# Cer 18:0;O2/26:1

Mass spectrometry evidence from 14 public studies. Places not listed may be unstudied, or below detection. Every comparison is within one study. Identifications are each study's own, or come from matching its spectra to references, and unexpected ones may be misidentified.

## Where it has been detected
- blood plasma (Homo sapiens) | 3 studies
- liver (Mus musculus) | 2 studies
- liver tumor (Mus musculus) | 2 studies
- liver (Homo sapiens) | 1 study
- urine (Homo sapiens) | 1 study
- esophagus (Homo sapiens) | 1 study
- bone (Homo sapiens) | 1 study
- umbilical cord blood plasma (Homo sapiens) | 1 study
- feces (Homo sapiens) | 1 study
- A549 cells (Homo sapiens) | 1 study
- T3M4 cells (Homo sapiens) | 1 study
- RAW264.7 cells (Mus musculus) | 1 study
- lung (Mus musculus) | 1 study
- lung (Mus musculus with Mycobacterium tuberculosis) | 1 study

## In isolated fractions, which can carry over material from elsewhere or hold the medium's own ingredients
- SH-SY5Y cells, endolysosomes (Homo sapiens) | 1 study
- RAW264.7 cells, dense microsomes (Mus musculus) | 1 study
- RAW264.7 cells, mitochondria (Mus musculus) | 1 study
- RAW264.7 cells, nucleus (Mus musculus) | 1 study
- RAW264.7 cells, plasma membrane (Mus musculus) | 1 study

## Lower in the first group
- esophageal adenocarcinoma vs healthy normal esophagus [esophageal biopsy tissue from patients]: 44× (n=10)